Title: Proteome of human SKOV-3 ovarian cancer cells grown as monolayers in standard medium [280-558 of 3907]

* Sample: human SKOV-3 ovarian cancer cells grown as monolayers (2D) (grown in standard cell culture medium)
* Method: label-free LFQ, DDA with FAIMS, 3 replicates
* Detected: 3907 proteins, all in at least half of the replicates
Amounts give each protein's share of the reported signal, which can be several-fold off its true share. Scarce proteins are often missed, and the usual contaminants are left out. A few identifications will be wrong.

* SNRPD2 Small nuclear ribonucleoprotein Sm D2  680 ppm
* LDHB L-lactate dehydrogenase B chain  670 ppm
* ATP5PO ATP synthase peripheral stalk subunit OSCP, mitochondrial  670 ppm
* TXNDC5 Thioredoxin domain-containing protein 5  670 ppm
* NSFL1C NSFL1 cofactor p47  660 ppm
* LAP3 Cytosol aminopeptidase  660 ppm
* TPD52L2 Tumor protein D54  660 ppm
* FUBP1 Far upstream element-binding protein 1  650 ppm
* NUDC Nuclear migration protein nudC  650 ppm
* HNRNPF Heterogeneous nuclear ribonucleoprotein F  650 ppm
* CAPG Macrophage-capping protein  650 ppm
* HNRNPUL2 Heterogeneous nuclear ribonucleoprotein U-like protein 2  650 ppm
* CORO1C Coronin-1C  650 ppm
* CSRP1 Cysteine and glycine-rich protein 1  640 ppm
* DEK Protein DEK  630 ppm
* RPS27 Small ribosomal subunit protein eS27  630 ppm
* PCNA Proliferating cell nuclear antigen  630 ppm
* ANP32A Acidic leucine-rich nuclear phosphoprotein 32 family member A  620 ppm
* H1-3 Histone H1.3  620 ppm
* TJP1 Tight junction protein 1  620 ppm
* DPYSL2 Dihydropyrimidinase-related protein 2  610 ppm
* SCP2 Sterol carrier protein 2  610 ppm
* ATP5PD ATP synthase peripheral stalk subunit d, mitochondrial  610 ppm
* PCBP2 Poly(rC)-binding protein 2  610 ppm
* CAPRIN1 Caprin-1  600 ppm
* RPL27A Large ribosomal subunit protein uL15  600 ppm
* KHDRBS1 KH domain-containing, RNA-binding, signal transduction-associated protein 1  600 ppm
* RPL28 Large ribosomal subunit protein eL28  600 ppm
* EEF1B2 Elongation factor 1-beta  590 ppm
* PML Protein PML  590 ppm
* CALU Calumenin  590 ppm
* PFKP ATP-dependent 6-phosphofructokinase, platelet type  590 ppm
* TMPO Lamina-associated polypeptide 2, isoform alpha  590 ppm
* FASN Fatty acid synthase  580 ppm
* CDV3 Protein CDV3 homolog  580 ppm
* CROCC Rootletin  580 ppm
* TUFM Elongation factor Tu, mitochondrial  580 ppm
* RPS5 Small ribosomal subunit protein uS7  580 ppm
* OLA1 Obg-like ATPase 1  580 ppm
* LRRFIP1 Leucine-rich repeat flightless-interacting protein 1  570 ppm
* ERH Enhancer of rudimentary homolog  570 ppm
* RCN1 Reticulocalbin-1  570 ppm
* SF3A3 Splicing factor 3A subunit 3  570 ppm
* RPS26/RPS26P11 Small ribosomal subunit protein eS26  570 ppm, seen in 2 of 3
* IQGAP1 Ras GTPase-activating-like protein IQGAP1  570 ppm
* WDR1 WD repeat-containing protein 1  570 ppm
* GSTO1 Glutathione S-transferase omega-1  560 ppm
* FN1 Fibronectin  560 ppm
* MKI67 Proliferation marker protein Ki-67  560 ppm
* DNAJC7 DnaJ homolog subfamily C member 7  560 ppm
* MYL12A/MYL12B/MYL9 Myosin regulatory light chain 12A  550 ppm
* PDLIM7 PDZ and LIM domain protein 7  550 ppm
* SAFB2 Scaffold attachment factor B2  550 ppm
* PTGES3 Prostaglandin E synthase 3  550 ppm
* PSMD2 26S proteasome non-ATPase regulatory subunit 2  550 ppm
* G6PD Glucose-6-phosphate 1-dehydrogenase  550 ppm
* DPYSL3 Dihydropyrimidinase-related protein 3  550 ppm
* ITGA6 Integrin alpha-6  550 ppm
* RDX Radixin  550 ppm
* HINT1 Adenosine 5'-monophosphoramidase HINT1  550 ppm
* NASP Nuclear autoantigenic sperm protein  540 ppm
* LGALS3 Galectin-3  540 ppm
* RBM14 RNA-binding protein 14  540 ppm
* DHX9 ATP-dependent RNA helicase A  540 ppm
* RPL37A Large ribosomal subunit protein eL43  540 ppm
* EIF4B Eukaryotic translation initiation factor 4B  540 ppm
* MIPEP Mitochondrial intermediate peptidase  530 ppm, seen in 2 of 3
* EIF5 Eukaryotic translation initiation factor 5  530 ppm
* SERPINH1 Serpin H1  530 ppm
* ACTR3 Actin-related protein 3  530 ppm
* CAV1 Caveolin-1  530 ppm
* S100A13 Protein S100-A13  530 ppm
* RPL27 Large ribosomal subunit protein eL27  530 ppm
* MVP Major vault protein  530 ppm
* CAST Calpastatin  530 ppm
* AKAP12 A-kinase anchor protein 12  530 ppm
* RPL32 Large ribosomal subunit protein eL32  520 ppm
* NAP1L4 Nucleosome assembly protein 1-like 4  520 ppm
* SRSF3 Serine/arginine-rich splicing factor 3  520 ppm
* ITGA3 Integrin alpha-3  520 ppm
* BCAP31 B-cell receptor-associated protein 31  520 ppm
* RTCB RNA-splicing ligase RtcB homolog  520 ppm
* RPL35A Large ribosomal subunit protein eL33  520 ppm
* PRKDC DNA-dependent protein kinase catalytic subunit  520 ppm
* PLS3 Plastin-3  510 ppm
* SRSF9 Serine/arginine-rich splicing factor 9  510 ppm
* HNRNPA0 Heterogeneous nuclear ribonucleoprotein A0  510 ppm
* EIF4A1 Eukaryotic initiation factor 4A-I  510 ppm
* SMAD2 Mothers against decapentaplegic homolog 2  510 ppm, seen in 2 of 3
* IMMT MICOS complex subunit MIC60  510 ppm
* CCT8 T-complex protein 1 subunit theta  510 ppm
* ANXA11 Annexin A11  510 ppm
* PRDX6 Peroxiredoxin-6  510 ppm
* RPL15 Large ribosomal subunit protein eL15  510 ppm
* PYGB Glycogen phosphorylase, brain form  500 ppm
* SRRM2 Serine/arginine repetitive matrix protein 2  500 ppm
* RPL23A Large ribosomal subunit protein uL23  490 ppm
* DNM1L Dynamin-1-like protein  490 ppm
* SF3B1 Splicing factor 3B subunit 1  490 ppm
* HYOU1 Hypoxia up-regulated protein 1  490 ppm
* PPP1R1B Protein phosphatase 1 regulatory subunit 1B  490 ppm
* PRRC2C Protein PRRC2C  490 ppm
* HNRNPUL1 Heterogeneous nuclear ribonucleoprotein U-like protein 1  490 ppm
* CDC37 Hsp90 co-chaperone Cdc37  490 ppm
* RPL14 Large ribosomal subunit protein eL14  480 ppm
* STOML2 Stomatin-like protein 2, mitochondrial  480 ppm
* SNRPC U1 small nuclear ribonucleoprotein C  480 ppm
* RTRAF RNA transcription, translation and transport factor protein  480 ppm
* HDLBP Vigilin  480 ppm
* SLC25A5 ADP/ATP translocase 2  480 ppm
* DBN1 Drebrin  470 ppm
* CCT7 T-complex protein 1 subunit eta  470 ppm
* RNH1 Ribonuclease inhibitor  470 ppm
* SSB Lupus La protein  470 ppm
* AHCY Adenosylhomocysteinase  470 ppm
* HP1BP3 Heterochromatin protein 1-binding protein 3  470 ppm
* NIBAN2 Protein Niban 2  470 ppm
* FAU Ubiquitin-like FUBI-ribosomal protein eS30 fusion protein  460 ppm
* CAPZB F-actin-capping protein subunit beta  460 ppm
* BOLA2 BolA-like protein 2  460 ppm
* RAC1 Ras-related C3 botulinum toxin substrate 1  460 ppm
* FHL2 Four and a half LIM domains protein 2  460 ppm
* XRCC5 X-ray repair cross-complementing protein 5  460 ppm
* THBS1 Thrombospondin-1  460 ppm
* S100A16 Protein S100-A16  460 ppm
* ATXN2L Ataxin-2-like protein  450 ppm
* TNKS1BP1 182 kDa tankyrase-1-binding protein  450 ppm
* MACROH2A1 Core histone macro-H2A.1  450 ppm
* PPP2R1A Serine/threonine-protein phosphatase 2A 65 kDa regulatory subunit A alpha isoform  450 ppm
* SARNP SAP domain-containing ribonucleoprotein  450 ppm
* PSMA7 Proteasome subunit alpha type-7  450 ppm
* SUMO3 Small ubiquitin-related modifier 3  450 ppm, seen in 2 of 3
* PTBP1 Polypyrimidine tract-binding protein 1  450 ppm
* RPL22 Large ribosomal subunit protein eL22  440 ppm
* EIF3G Eukaryotic translation initiation factor 3 subunit G  440 ppm
* SQSTM1 Sequestosome-1  440 ppm
* KLC1 Kinesin light chain 1  440 ppm
* ELOB Elongin-B  440 ppm
* CCT6A T-complex protein 1 subunit zeta  440 ppm
* FHL1 Four and a half LIM domains protein 1  440 ppm
* FKBP3 Peptidyl-prolyl cis-trans isomerase FKBP3  440 ppm
* PAICS Bifunctional phosphoribosylaminoimidazole carboxylase/phosphoribosylaminoimidazole succinocarboxamide synthetase  440 ppm
* MDH1 Malate dehydrogenase, cytoplasmic  440 ppm
* LPP Lipoma-preferred partner  430 ppm
* VAPA Vesicle-associated membrane protein-associated protein A  430 ppm
* RAI14 Ankycorbin  430 ppm
* PSMC4 26S proteasome regulatory subunit 6B  430 ppm
* NNMT Nicotinamide N-methyltransferase  430 ppm
* MYO18A Unconventional myosin-XVIIIa  430 ppm
* MAT2A S-adenosylmethionine synthase isoform type-2  420 ppm
* TP53BP1 TP53-binding protein 1  420 ppm
* RAP1B/RAP1BL Ras-related protein Rap-1b  420 ppm
* COX4I1 Cytochrome c oxidase subunit 4 isoform 1, mitochondrial  420 ppm
* RPL34 Large ribosomal subunit protein eL34  420 ppm
* CNN3 Calponin-3  420 ppm
* SF3A1 Splicing factor 3A subunit 1  420 ppm
* LAMC1 Laminin subunit gamma-1  420 ppm
* SLK STE20-like serine/threonine-protein kinase  410 ppm
* PPA1 Inorganic pyrophosphatase  410 ppm
* NME1 Nucleoside diphosphate kinase A  410 ppm
* PSMD6 26S proteasome non-ATPase regulatory subunit 6  410 ppm
* RHOC Rho-related GTP-binding protein RhoC  410 ppm
* TXNL1 Thioredoxin-like protein 1  410 ppm
* RCC1 Regulator of chromosome condensation  410 ppm
* S100A2 Protein S100-A2  410 ppm
* GDA Guanine deaminase  410 ppm
* YWHAH 14-3-3 protein eta  410 ppm
* SGTA Small glutamine-rich tetratricopeptide repeat-containing protein alpha  400 ppm
* HSPH1 Heat shock protein 105 kDa  400 ppm
* ERP44 Endoplasmic reticulum resident protein 44  400 ppm
* EIF5A/EIF5AL1 Eukaryotic translation initiation factor 5A-1  400 ppm
* ITGB4 Integrin beta-4  400 ppm
* TUBB3 Tubulin beta-3 chain  400 ppm
* EEA1 Early endosome antigen 1  400 ppm
* CNDP2 Cytosolic non-specific dipeptidase  400 ppm
* PAK2 Serine/threonine-protein kinase PAK 2  400 ppm
* FKBP2 Peptidyl-prolyl cis-trans isomerase FKBP2  390 ppm
* SMC1A Structural maintenance of chromosomes protein 1A  390 ppm
* PCBD1 Pterin-4-alpha-carbinolamine dehydratase  390 ppm
* AIMP1 Aminoacyl tRNA synthase complex-interacting multifunctional protein 1  390 ppm
* TCEA1 Transcription elongation factor A protein 1  390 ppm
* CBX3 Chromobox protein homolog 3  390 ppm
* EFHD2 EF-hand domain-containing protein D2  390 ppm
* RPL38 Large ribosomal subunit protein eL38  390 ppm
* TPM1 Tropomyosin alpha-1 chain  390 ppm
* NUCB1 Nucleobindin-1  390 ppm
* PCMT1 Protein-L-isoaspartate(D-aspartate) O-methyltransferase  380 ppm
* ACIN1 Apoptotic chromatin condensation inducer in the nucleus  380 ppm
* SEPTIN2 Septin-2  380 ppm
* TRA2B Transformer-2 protein homolog beta  380 ppm
* HADHB Trifunctional enzyme subunit beta, mitochondrial  380 ppm
* MTHFD1 C-1-tetrahydrofolate synthase, cytoplasmic  370 ppm
* SNU13 NHP2-like protein 1  370 ppm
* YARS1 Tyrosine--tRNA ligase, cytoplasmic  370 ppm
* GPI Glucose-6-phosphate isomerase  370 ppm
* SHMT2 Serine hydroxymethyltransferase, mitochondrial  370 ppm
* TXLNA Alpha-taxilin  370 ppm
* CTNND1 Catenin delta-1  370 ppm
* UBE2I SUMO-conjugating enzyme UBC9  370 ppm
* PSMC3 26S proteasome regulatory subunit 6A  360 ppm
* CLTA Clathrin light chain A  360 ppm
* PPM1G Protein phosphatase 1G  360 ppm
* DTYMK Thymidylate kinase  360 ppm
* YWHAQ 14-3-3 protein theta  360 ppm
* MAPRE1 Microtubule-associated protein RP/EB family member 1  360 ppm
* PRDX5 Peroxiredoxin-5, mitochondrial  360 ppm
* HNRNPH3 Heterogeneous nuclear ribonucleoprotein H3  360 ppm
* EIF2S1 Eukaryotic translation initiation factor 2 subunit 1  360 ppm
* KARS1 Lysine--tRNA ligase  360 ppm
* MYOF Myoferlin  360 ppm
* SAFB Scaffold attachment factor B1  350 ppm
* EWSR1 RNA-binding protein EWS  350 ppm
* SKP1 S-phase kinase-associated protein 1  350 ppm
* VAT1 Synaptic vesicle membrane protein VAT-1 homolog  350 ppm
* SLC7A5 Large neutral amino acids transporter small subunit 1  350 ppm
* ENO2 Gamma-enolase  350 ppm
* SRP14 Signal recognition particle 14 kDa protein  350 ppm
* PGM1 Phosphoglucomutase-1  350 ppm
* CLIC4 Chloride intracellular channel protein 4  350 ppm
* GMPS GMP synthase [glutamine-hydrolyzing]  350 ppm
* CCAR2 Cell cycle and apoptosis regulator protein 2  350 ppm
* ZYX Zyxin  340 ppm
* TOP1 DNA topoisomerase 1  340 ppm
* RPL30 Large ribosomal subunit protein eL30  340 ppm
* LARP1 La-related protein 1  340 ppm
* PHB1 Prohibitin 1  340 ppm
* AK2 Adenylate kinase 2, mitochondrial  340 ppm
* ESD S-formylglutathione hydrolase  340 ppm
* CA2 Carbonic anhydrase 2  340 ppm
* DUT Deoxyuridine 5'-triphosphate nucleotidohydrolase, mitochondrial  340 ppm
* RANBP2 E3 SUMO-protein ligase RanBP2  340 ppm
* GRPEL1 GrpE protein homolog 1, mitochondrial  340 ppm
* DDX1 ATP-dependent RNA helicase DDX1  340 ppm
* ANP32B Acidic leucine-rich nuclear phosphoprotein 32 family member B  340 ppm
* XRN2 5'-3' exoribonuclease 2  340 ppm
* CAVIN3 Caveolae-associated protein 3  340 ppm
* PRDX4 Peroxiredoxin-4  330 ppm
* RBM4 RNA-binding protein 4  330 ppm
* NQO1 NAD(P)H dehydrogenase [quinone] 1  330 ppm
* PSMA6 Proteasome subunit alpha type-6  330 ppm
* CHD4 Chromodomain-helicase-DNA-binding protein 4  330 ppm
* YWHAB 14-3-3 protein beta/alpha  330 ppm
* ALYREF THO complex subunit 4  330 ppm
* SRI Sorcin  330 ppm
* LIMS1 LIM and senescent cell antigen-like-containing domain protein 1  330 ppm
* RSL1D1 Ribosomal L1 domain-containing protein 1  330 ppm
* PNN Pinin  330 ppm
* G3BP2 Ras GTPase-activating protein-binding protein 2  330 ppm
* GLUD1/GLUD2 Glutamate dehydrogenase 1, mitochondrial  330 ppm
* RPL39P5/RPL39 Putative ribosomal protein eL39-like 5  330 ppm
* DNAJC8 DnaJ homolog subfamily C member 8  320 ppm
* TPD52 Tumor protein D52  320 ppm
* BSG Basigin  320 ppm
* CLIP1 CAP-Gly domain-containing linker protein 1  320 ppm
* PSIP1 PC4 and SFRS1-interacting protein  320 ppm
* SHTN1 Shootin-1  320 ppm
* GLRX3 Glutaredoxin-3  320 ppm
* TRIM25 E3 ubiquitin/ISG15 ligase TRIM25  320 ppm
* BCLAF1 Bcl-2-associated transcription factor 1  320 ppm
* CBR3 Carbonyl reductase [NADPH] 3  320 ppm
* FEN1 Flap endonuclease 1  310 ppm
* PDCD6IP Programmed cell death 6-interacting protein  310 ppm
* FUBP3 Far upstream element-binding protein 3  310 ppm
* ATP5ME ATP synthase F(0) complex subunit e, mitochondrial  310 ppm
* PRKRA Interferon-inducible double-stranded RNA-dependent protein kinase activator A  310 ppm
* GPX4 Phospholipid hydroperoxide glutathione peroxidase GPX4  310 ppm
* EIF4G2 Eukaryotic translation initiation factor 4 gamma 2  310 ppm
* SNRPN/SNRPB Small nuclear ribonucleoprotein-associated protein N  310 ppm
* QPRT Nicotinate-nucleotide pyrophosphorylase [carboxylating]  310 ppm
* PSMD1 26S proteasome non-ATPase regulatory subunit 1  310 ppm
* CAT Catalase  310 ppm
* SH3GL1 Endophilin-A2  310 ppm
* ECHS1 Enoyl-CoA hydratase, mitochondrial  310 ppm
* RPS24 Small ribosomal subunit protein eS24  310 ppm
* P4HA1 Prolyl 4-hydroxylase subunit alpha-1  310 ppm
* SEPTIN7 Septin-7  310 ppm
* RACK1 Small ribosomal subunit protein RACK1  310 ppm
* ELAVL1 ELAV-like protein 1  310 ppm
* PSMB1 Proteasome subunit beta type-1  310 ppm